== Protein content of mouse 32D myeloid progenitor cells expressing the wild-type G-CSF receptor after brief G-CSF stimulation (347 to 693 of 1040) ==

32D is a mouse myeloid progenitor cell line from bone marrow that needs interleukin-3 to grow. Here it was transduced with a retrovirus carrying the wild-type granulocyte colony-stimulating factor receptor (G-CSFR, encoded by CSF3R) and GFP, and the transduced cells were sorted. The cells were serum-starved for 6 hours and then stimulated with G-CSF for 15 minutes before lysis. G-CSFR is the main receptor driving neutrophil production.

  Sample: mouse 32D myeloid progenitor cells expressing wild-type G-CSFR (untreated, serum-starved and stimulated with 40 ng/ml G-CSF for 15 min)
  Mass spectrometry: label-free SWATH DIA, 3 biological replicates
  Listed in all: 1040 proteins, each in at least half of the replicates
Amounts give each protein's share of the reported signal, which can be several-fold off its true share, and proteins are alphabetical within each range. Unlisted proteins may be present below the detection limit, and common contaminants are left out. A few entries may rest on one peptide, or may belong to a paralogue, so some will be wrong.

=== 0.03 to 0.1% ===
  Acot13 – Acyl-coenzyme A thioesterase 13
  Acot2 – Acyl-coenzyme A thioesterase 2, mitochondrial
  Actn1 – Alpha-actinin-1
  Actr2 – Actin-related protein 2
  Akr1c13 – Aldo-keto reductase family 1 member C13
  Aldoa – Fructose-bisphosphate aldolase A
  Anxa11 – Annexin A11
  Anxa2 – Annexin A2
  Anxa4 – Annexin A4
  Aprt – Adenine phosphoribosyltransferase
  Arcn1 – Coatomer subunit delta
  Arhgap1 – Rho GTPase-activating protein 1
  Arl1 – ADP-ribosylation factor-like protein 1
  Arpc1b – Actin-related protein 2/3 complex subunit 1B
  Arpc2 – Actin-related protein 2/3 complex subunit 2
  Arpc5 – Actin-related protein 2/3 complex subunit 5
  Arpc5l – Actin-related protein 2/3 complex subunit 5-like protein
  Atl3 – Atlastin-3
  Atp2a3 – Sarcoplasmic/endoplasmic reticulum calcium ATPase 3
  Atp5me – ATP synthase F(0) complex subunit e, mitochondrial
  Atp5pd – ATP synthase peripheral stalk subunit d, mitochondrial
  Atp6v1b2 – V-type proton ATPase subunit B, brain isoform
  Bak1 – Bcl-2 homologous antagonist/killer
  Blvra – Biliverdin reductase A
  Cad – Multifunctional protein CAD
  Cap1 – Adenylyl cyclase-associated protein 1
  Caprin1 – Caprin-1
  Cd44 – CD44 antigen
  Cdc42 – Cell division control protein 42 homolog
  Celf2 – CUGBP Elav-like family member 2
  Cndp2 – Cytosolic non-specific dipeptidase
  Copb1 – Coatomer subunit beta
  Copb2 – Coatomer subunit beta'
  Cops2 – COP9 signalosome complex subunit 2
  Ctsb – Cathepsin B
  Ctsd – Cathepsin D
  Cyb5a – Cytochrome b5
  Cycs – Cytochrome c, somatic
  Cyrib – CYFIP-related Rac1 interactor B
  Dcps – m7GpppX diphosphatase
  Ddb1 – DNA damage-binding protein 1
  Ddt – D-dopachrome decarboxylase
  Ddx17 – Probable ATP-dependent RNA helicase DDX17
  Ddx39a – ATP-dependent RNA helicase DDX39A
  Ddx39b – Spliceosome RNA helicase Ddx39b
  Ddx46 – Probable ATP-dependent RNA helicase DDX46
  Dhx15 – ATP-dependent RNA helicase DHX15
  Diaph1 – Protein diaphanous homolog 1
  Dnaja1 – DnaJ homolog subfamily A member 1
  Dnajb11 – DnaJ homolog subfamily B member 11
  Dnm1l – Dynamin-1-like protein
  Dnpep – Aspartyl aminopeptidase
  Dstn – Destrin
  Echs1 – Enoyl-CoA hydratase, mitochondrial
  Ecpas – Proteasome adapter and scaffold protein ECM29
  Eftud2 – 116 kDa U5 small nuclear ribonucleoprotein component
  Eif2s1 – Eukaryotic translation initiation factor 2 subunit 1
  Eif2s2 – Eukaryotic translation initiation factor 2 subunit 2
  Eif3b – Eukaryotic translation initiation factor 3 subunit B
  Eif3k – Eukaryotic translation initiation factor 3 subunit K
  Eif3l – Eukaryotic translation initiation factor 3 subunit L
  Eif3m – Eukaryotic translation initiation factor 3 subunit M
  Eif4e – Eukaryotic translation initiation factor 4E
  Eif4g1 – Eukaryotic translation initiation factor 4 gamma 1
  Elavl1 – ELAV-like protein 1
  Elp3 – Elongator complex protein 3
  Erp29 – Endoplasmic reticulum resident protein 29
  Fen1 – Flap endonuclease 1
  Fh – Fumarate hydratase, mitochondrial
  Fkbp3 – Peptidyl-prolyl cis-trans isomerase FKBP3
  Fut8 – Alpha-(1,6)-fucosyltransferase
  G3bp1 – Ras GTPase-activating protein-binding protein 1
  Galk1 – Galactokinase
  Gfpt1 – Glutamine--fructose-6-phosphate aminotransferase [isomerizing] 1
  Glb1 – Beta-galactosidase
  Glod4 – Glyoxalase domain-containing protein 4
  Gpd2 – Glycerol-3-phosphate dehydrogenase, mitochondrial
  Gpx4 – Phospholipid hydroperoxide glutathione peroxidase GPX4
  Grb2 – Growth factor receptor-bound protein 2
  Grhpr – Glyoxylate reductase/hydroxypyruvate reductase
  Gsn – Gelsolin
  H1-5 – Histone H1.5
  H2bc4 – Histone H2B type 1-C/E/G
  Hadhb – Trifunctional enzyme subunit beta, mitochondrial
  Hdlbp – Vigilin
  Hexa – Beta-hexosaminidase subunit alpha
  Hibadh – 3-hydroxyisobutyrate dehydrogenase, mitochondrial
  Hmgb1 – High mobility group protein B1
  Hnrnpa1 – Heterogeneous nuclear ribonucleoprotein A1
  Hp1bp3 – Heterochromatin protein 1-binding protein 3
  Hsd17b10 – 3-hydroxyacyl-CoA dehydrogenase type-2
  Hsph1 – Heat shock protein 105 kDa
  Impdh2 – Inosine-5'-monophosphate dehydrogenase 2
  Ipo5 – Importin-5
  Isoc1 – Isochorismatase domain-containing protein 1
  Itgam – Integrin alpha-M
  Kpnb1 – Importin subunit beta-1
  Lamtor1 – Ragulator complex protein LAMTOR1
  Lap3 – Cytosol aminopeptidase
  Lbr – Delta(14)-sterol reductase LBR
  Lgals3bp – Galectin-3-binding protein
  Lpcat3 – Lysophospholipid acyltransferase 5
  Lsm3 – U6 snRNA-associated Sm-like protein LSm3
  Lxn – Latexin
  Mat2a – S-adenosylmethionine synthase isoform type-2
  Mdh1 – Malate dehydrogenase, cytoplasmic
  Mif – Macrophage migration inhibitory factor
  Mtch2 – Mitochondrial carrier homolog 2
  Muc13 – Mucin-13
  Myg1 – MYG1 exonuclease
  Myl6 – Myosin light polypeptide 6
  Naca – Nascent polypeptide-associated complex subunit alpha, muscle-specific form
  Napsa – Napsin-A
  Ncstn – Nicastrin
  Ndufa10 – NADH dehydrogenase [ubiquinone] 1 alpha subcomplex subunit 10, mitochondrial
  Ndufa4 – Cytochrome c oxidase subunit NDUFA4
  Ndufs3 – NADH dehydrogenase [ubiquinone] iron-sulfur protein 3, mitochondrial
  Ndufs7 – NADH dehydrogenase [ubiquinone] iron-sulfur protein 7, mitochondrial
  Npm3 – Nucleoplasmin-3
  Nsdhl – Sterol-4-alpha-carboxylate 3-dehydrogenase, decarboxylating
  Nsfl1c – NSFL1 cofactor p47
  Nudt5 – ADP-sugar pyrophosphatase
  Ogdh – 2-oxoglutarate dehydrogenase complex component E1
  Pdia4 – Protein disulfide-isomerase A4
  Pdk3 – [Pyruvate dehydrogenase (acetyl-transferring)] kinase isozyme 3, mitochondrial
  Pepd – Xaa-Pro dipeptidase
  Pfn1 – Profilin-1
  Pgd – 6-phosphogluconate dehydrogenase, decarboxylating
  Pgm1 – Phosphoglucomutase-1
  Plec – Plectin
  Ppp1r7 – Protein phosphatase 1 regulatory subunit 7
  Ppp2r1a – Serine/threonine-protein phosphatase 2A 65 kDa regulatory subunit A alpha isoform
  Prdx2 – Peroxiredoxin-2
  Prep – Prolyl endopeptidase
  Prkacb – cAMP-dependent protein kinase catalytic subunit beta
  Prkcsh – Glucosidase 2 subunit beta
  Psma2 – Proteasome subunit alpha type-2
  Psma7 – Proteasome subunit alpha type-7
  Psmb6 – Proteasome subunit beta type-6
  Psmc2 – 26S proteasome regulatory subunit 7
  Psmc6 – 26S proteasome regulatory subunit 10B
  Psmd1 – 26S proteasome non-ATPase regulatory subunit 1
  Psmd13 – 26S proteasome non-ATPase regulatory subunit 13
  Psmd6 – 26S proteasome non-ATPase regulatory subunit 6
  Ptges3 – Prostaglandin E synthase 3
  Ptgs1 – Prostaglandin G/H synthase 1
  Rab14 – Ras-related protein Rab-14
  Rab5c – Ras-related protein Rab-5C
  Raly – RNA-binding protein Raly
  Ranbp2 – E3 SUMO-protein ligase RanBP2
  Rbm39 – RNA-binding protein 39
  Rbmxl1 – RNA binding motif protein, X-linked-like-1
  Rhoa – Transforming protein RhoA
  Rpia – Ribose-5-phosphate isomerase
  Rpl10a – Large ribosomal subunit protein uL1
  Rpl23 – Large ribosomal subunit protein uL14
  Rpl35a – Large ribosomal subunit protein eL33
  Rpl8 – Large ribosomal subunit protein uL2
  Rps16 – Small ribosomal subunit protein uS9
  Rps21 – Small ribosomal subunit protein eS21
  Rps27a – Ubiquitin-ribosomal protein eS31 fusion protein
  Rraga – Ras-related GTP-binding protein A
  Rtcb – RNA-splicing ligase RtcB homolog
  Rtn4 – Reticulon-4
  Ruvbl1 – RuvB-like 1
  Sae1 – SUMO-activating enzyme subunit 1
  Samm50 – Sorting and assembly machinery component 50 homolog
  Sar1b – Small COPII coat GTPase SAR1B
  Sarnp – SAP domain-containing ribonucleoprotein
  Selenbp1 – Methanethiol oxidase
  Sfpq – Splicing factor, proline- and glutamine-rich
  Sfxn1 – Sideroflexin-1
  Shmt1 – Serine hydroxymethyltransferase, cytosolic
  Slc25a12 – Electrogenic aspartate/glutamate antiporter SLC25A12, mitochondrial
  Slc3a2 – Amino acid transporter heavy chain SLC3A2
  Smarcc1 – SWI/SNF complex subunit SMARCC1
  Smc2 – Structural maintenance of chromosomes protein 2
  Snrnp40 – U5 small nuclear ribonucleoprotein 40 kDa protein
  Snrpa1 – U2 small nuclear ribonucleoprotein A'
  Snrpd1 – Small nuclear ribonucleoprotein Sm D1
  Snrpd2 – Small nuclear ribonucleoprotein Sm D2
  Snrpd3 – Small nuclear ribonucleoprotein Sm D3
  Snx3 – Sorting nexin-3
  Spcs2 – Signal peptidase complex subunit 2
  Spcs3 – Signal peptidase complex subunit 3
  Srp54 – Signal recognition particle subunit SRP54
  Srsf2 – Serine/arginine-rich splicing factor 2
  Stmn1 – Stathmin
  Sugt1 – Protein SGT1 homolog
  Tcerg1 – Transcription elongation regulator 1
  Tm9sf1 – Transmembrane 9 superfamily member 1
  Tmem33 – Transmembrane protein 33
  Tmpo – Lamina-associated polypeptide 2, isoforms beta/delta/epsilon/gamma
  Tpm3 – Tropomyosin alpha-3 chain
  Tpr – Nucleoprotein TPR
  Tsn – Translin
  Tuba8 – Tubulin alpha-8 chain
  Txndc17 – Thioredoxin domain-containing protein 17
  Txnrd1 – Thioredoxin reductase 1, cytoplasmic
  Uap1l1 – UDP-N-acetylhexosamine pyrophosphorylase-like protein 1
  Ube2d3 – Ubiquitin-conjugating enzyme E2 D3
  Ube2i – SUMO-conjugating enzyme UBC9
  Umps – Uridine 5'-monophosphate synthase
  Upf1 – Regulator of nonsense transcripts 1
  Uqcr10 – Cytochrome b-c1 complex subunit 9
  Vamp8 – Vesicle-associated membrane protein 8
  Vcl – Vinculin
  Vps26a – Vacuolar protein sorting-associated protein 26A
  Wdr82 – WD repeat-containing protein 82
  Xpo1 – Exportin-1
  Yars1 – Tyrosine--tRNA ligase, cytoplasmic

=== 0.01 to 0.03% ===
  Acp1 – Low molecular weight phosphotyrosine protein phosphatase
  Acsl4 – Long-chain-fatty-acid--CoA ligase 4
  Actn4 – Alpha-actinin-4
  Actr3 – Actin-related protein 3
  Aimp2 – Aminoacyl tRNA synthase complex-interacting multifunctional protein 2
  Aldh16a1 – Aldehyde dehydrogenase family 16 member A1
  Anp32e – Acidic leucine-rich nuclear phosphoprotein 32 family member E
  Anxa3 – Annexin A3
  Ap2a1 – AP-2 complex subunit alpha-1
  Arhgef1 – Rho guanine nucleotide exchange factor 1
  Atp1b3 – Sodium/potassium-transporting ATPase subunit beta-3
  Blvrb – Flavin reductase (NADPH)
  Bsg – Basigin
  Cab39 – Calcium-binding protein 39
  Cacybp – Calcyclin-binding protein
  Carm1 – Histone-arginine methyltransferase CARM1
  Cct6a – T-complex protein 1 subunit zeta
  Cd47 – Leukocyte surface antigen CD47
  Cdc37 – Hsp90 co-chaperone Cdc37
  Ces2c – Acylcarnitine hydrolase
  Chd4 – Chromodomain-helicase-DNA-binding protein 4
  Chordc1 – Cysteine and histidine-rich domain-containing protein 1
  Cmtm7 – CKLF-like MARVEL transmembrane domain-containing protein 7
  Copg1 – Coatomer subunit gamma-1
  Cpne2 – Copine-2
  Csk – Tyrosine-protein kinase CSK
  Ctnnbl1 – Beta-catenin-like protein 1
  Ctsz – Cathepsin Z
  Cul1 – Cullin-1
  Cyc1 – Cytochrome c1, heme protein, mitochondrial
  Decr1 – 2,4-dienoyl-CoA reductase [(3E)-enoyl-CoA-producing], mitochondrial
  Dnaja2 – DnaJ homolog subfamily A member 2
  Dock2 – Dedicator of cytokinesis protein 2
  Drg1 – Developmentally-regulated GTP-binding protein 1
  Efhd2 – EF-hand domain-containing protein D2
  Eif3d – Eukaryotic translation initiation factor 3 subunit D
  Eif3i – Eukaryotic translation initiation factor 3 subunit I
  Eif4g2 – Eukaryotic translation initiation factor 4 gamma 2
  Eif5 – Eukaryotic translation initiation factor 5
  Epx – Eosinophil peroxidase
  Esyt2 – Extended synaptotagmin-2
  Fdps – Farnesyl pyrophosphate synthase
  Fkbp4 – Peptidyl-prolyl cis-trans isomerase FKBP4
  Flnb – Filamin-B
  Fxr1 – RNA-binding protein FXR1
  Gart – Trifunctional purine biosynthetic protein adenosine-3
  Glg1 – Golgi apparatus protein 1
  Gmfb – Glia maturation factor beta
  Gnb2 – Guanine nucleotide-binding protein G(I)/G(S)/G(T) subunit beta-2
  Gusb – Beta-glucuronidase
  Hadha – Trifunctional enzyme subunit alpha, mitochondrial
  Hint2 – Adenosine 5'-monophosphoramidase HINT2
  Hmgb2 – High mobility group protein B2
  Hmgcs1 – Hydroxymethylglutaryl-CoA synthase, cytoplasmic
  Hnrnpa0 – Heterogeneous nuclear ribonucleoprotein A0
  Hnrnpl – Heterogeneous nuclear ribonucleoprotein L
  Hsd17b11 – Estradiol 17-beta-dehydrogenase 11
  Hspbp1 – Hsp70-binding protein 1
  Idh1 – Isocitrate dehydrogenase [NADP] cytoplasmic
  Ik – Protein Red
  Kif5b – Kinesin-1 heavy chain
  Kpna2 – Importin subunit alpha-1
  Lasp1 – LIM and SH3 domain protein 1
  Mbnl1 – Muscleblind-like protein 1
  Metap2 – Methionine aminopeptidase 2
  Mob1a – MOB kinase activator 1A
  Mtdh – Protein LYRIC
  Naa15 – N-alpha-acetyltransferase 15, NatA auxiliary subunit
  Naxe – NAD(P)H-hydrate epimerase
  Ndufb10 – NADH dehydrogenase [ubiquinone] 1 beta subcomplex subunit 10
  Ndufs2 – NADH dehydrogenase [ubiquinone] iron-sulfur protein 2, mitochondrial
  Nedd4 – E3 ubiquitin-protein ligase NEDD4
  Nfu1 – NFU1 iron-sulfur cluster scaffold homolog, mitochondrial
  Npepps – Puromycin-sensitive aminopeptidase
  Nt5c3a – Cytosolic 5'-nucleotidase 3A
  Nup93 – Nuclear pore complex protein Nup93
  Ostc – Oligosaccharyltransferase complex subunit OSTC
  Oxct1 – Succinyl-CoA:3-ketoacid coenzyme A transferase 1, mitochondrial
  Oxsr1 – Serine/threonine-protein kinase OSR1
  Pacsin2 – Protein kinase C and casein kinase substrate in neurons protein 2
  Pck2 – Phosphoenolpyruvate carboxykinase [GTP], mitochondrial
  Pcnp – PEST proteolytic signal-containing nuclear protein
  Pcyt1a – Choline-phosphate cytidylyltransferase A
  Pdcd6 – Programmed cell death protein 6
  Pfdn2 – Prefoldin subunit 2
  Pgrmc1 – Membrane-associated progesterone receptor component 1
  Pgrmc2 – Membrane-associated progesterone receptor component 2
  Prpsap1 – Phosphoribosyl pyrophosphate synthase-associated protein 1
  Psat1 – Phosphoserine aminotransferase
  Psmc1 – 26S proteasome regulatory subunit 4
  Psmd4 – 26S proteasome non-ATPase regulatory subunit 4
  Psmd5 – 26S proteasome non-ATPase regulatory subunit 5
  Psmd7 – 26S proteasome non-ATPase regulatory subunit 7
  Ptbp3 – Polypyrimidine tract-binding protein 3
  Pygb – Glycogen phosphorylase, brain form
  Rab27a – Ras-related protein Rab-27A
  Rab38 – Ras-related protein Rab-38
  Rad23b – UV excision repair protein RAD23 homolog B
  Rangap1 – Ran GTPase-activating protein 1
  Rbm25 – RNA-binding protein 25
  Rdx – Radixin
  Rpl32 – Large ribosomal subunit protein eL32
  Rsu1 – Ras suppressor protein 1
  Rtn3 – Reticulon-3
  S100a4 – Protein S100-A4
  Samhd1 – Deoxynucleoside triphosphate triphosphohydrolase SAMHD1
  Scin – Scinderin
  Sdha – Succinate dehydrogenase [ubiquinone] flavoprotein subunit, mitochondrial
  Sdhc – Succinate dehydrogenase cytochrome b560 subunit, mitochondrial
  Septin7 – Septin-7
  Serbp1 – SERPINE1 mRNA-binding protein 1
  Set – Protein SET
  Slc1a5 – Neutral amino acid transporter B(0)
  Slc25a3 – Solute carrier family 25 member 3
  Snrpa – U1 small nuclear ribonucleoprotein A
  Srp9 – Signal recognition particle 9 kDa protein
  Srsf10 – Serine/arginine-rich splicing factor 10
  Tagln2 – Transgelin-2
  Tmco1 – Calcium load-activated calcium channel
  Tmed9 – Transmembrane emp24 domain-containing protein 9
  Tnpo1 – Transportin-1
  Tomm40 – Mitochondrial import receptor subunit TOM40 homolog
  Top2a – DNA topoisomerase 2-alpha
  Tpd52l2 – Tumor protein D54
  Tpp1 – Tripeptidyl-peptidase 1
  Tpp2 – Tripeptidyl-peptidase 2
  Trnt1 – CCA tRNA nucleotidyltransferase 1, mitochondrial
  Ttll12 – Tubulin--tyrosine ligase-like protein 12
  Twf1 – Twinfilin-1
  Uba2 – SUMO-activating enzyme subunit 2
  Ube2v2 – Ubiquitin-conjugating enzyme E2 variant 2
  Uchl5 – Ubiquitin carboxyl-terminal hydrolase isozyme L5
  Uqcrc1 – Cytochrome b-c1 complex subunit 1, mitochondrial
  Uqcrc2 – Cytochrome b-c1 complex subunit 2, mitochondrial
  Vps29 – Vacuolar protein sorting-associated protein 29
  Ywhag – 14-3-3 protein gamma